**Saccharomyces cerevisiae ATP-dependent helicase NAM7 (NAM7)**

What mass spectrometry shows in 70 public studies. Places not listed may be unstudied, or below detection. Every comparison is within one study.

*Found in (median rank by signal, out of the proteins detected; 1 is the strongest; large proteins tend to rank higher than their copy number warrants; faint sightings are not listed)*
- meiotic cells — rank 870 of 2600 (1 study)
- cultured cells — rank 1300 of 3400 (61 studies, middle half 1000 to 1700)
- colonies — rank 1400 of 2500 (1 study)

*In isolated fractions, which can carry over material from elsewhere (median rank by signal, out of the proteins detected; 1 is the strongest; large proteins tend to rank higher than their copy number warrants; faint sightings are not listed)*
- cultured cells, ribosomes — rank 66 of 1900 (1 study)
- cultured cells, chromatin — rank 440 of 4300 (2 studies, 420 to 460)
- cultured cells, nucleus — rank 420 of 3400 (1 study)
- cultured cells, insoluble fraction — rank 610 of 3000 (2 studies, 480 to 730)
- cultured cells, soluble fraction — rank 630 of 2700 (1 study)
- cultured cells, 12,000 g pellet — rank 800 of 3600 (1 study)
- cultured cells, 24,000 g pellet — rank 790 of 3400 (1 study)
- cultured cells, 6,000 g pellet — rank 920 of 4000 (1 study)

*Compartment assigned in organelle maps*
- cytosol — yeast cells

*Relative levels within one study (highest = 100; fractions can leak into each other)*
- fractions of cultured cells: 6,000 g pellet 100, 12,000 g pellet 94, 3,000 g pellet 85, 1,000 g pellet 81, down to cytosol 14

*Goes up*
- 48 h vs 24 h of growth, wild type — Saccharomyces cerevisiae whole-cell lysates from liquid culture — quantified only in WT 48 h (n=4)
- Sam37 S194E,S199E,T201E phosphomimetic mutant vs wild type, both at 37 °C — mitochondria isolated from Saccharomyces cerevisiae YPH499 cells — 2x (n=4)

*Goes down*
- 46 °C for 30 min vs 25 °C — soluble fraction of Saccharomyces cerevisiae cultures — 3.7x (n=3)
- 42 °C for 60 min vs 25 °C, Hsf1-depleted Msn2/4-deleted cells — Saccharomyces cerevisiae cells — 2.6x (n=3)
- Hsf1 depletion with Msn2/Msn4 deletion vs wild type, at 42 °C for 60 min — Saccharomyces cerevisiae cells — 2.3x (n=3)
- desiccated and rehydrated soluble fraction vs total lysate — clarified lysate of Saccharomyces cerevisiae BY4742 cells from log-phase culture — 2.6x (n=3)

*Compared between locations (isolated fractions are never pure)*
- Elo3-isolated ER membranes vs whole cell lysate — Saccharomyces cerevisiae cells expressing Elo3 bait grown in SCD complete medium — 1.5x lower (n=3)
- Rtn1-isolated ER membranes vs whole cell lysate — Saccharomyces cerevisiae cells expressing Rtn1 bait grown in SCD complete medium — 1.5x lower (n=3)

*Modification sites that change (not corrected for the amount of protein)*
- S495 phosphorylation (P30771): 8 days of starvation vs exponential growth, both untreated — Saccharomyces cerevisiae cells grown in SD medium — quantified only in day 8 untreated (n=3)
- S56 phosphorylation (P30771): PKA inhibitor vs untreated, in exponential growth — Saccharomyces cerevisiae cells grown in SD medium — 3.1x higher (n=3)